Title: Sdc4 (Syndecan), Cricetulus griseus [G3HLT3]

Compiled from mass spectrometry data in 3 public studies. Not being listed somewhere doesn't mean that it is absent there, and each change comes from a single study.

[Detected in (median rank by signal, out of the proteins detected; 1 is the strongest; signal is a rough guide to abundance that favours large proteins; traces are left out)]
- CHO-K1 cells; rank 2400 of 5500 (1 study)
- CHO-K1GS cells; rank 3000 of 4700 (1 study)

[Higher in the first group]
- stationary phase (168 h) vs exponential growth phase (96 h) — non-antibody-producing CHO-K1GS cells grown in shake-flask culture — 1.9× (n=4)

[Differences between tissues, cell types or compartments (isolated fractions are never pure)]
- small extracellular vesicles vs soluble host cell protein, late death phase — Cricetulus griseus CHO-K1 cells — 8.1× lower (n=2)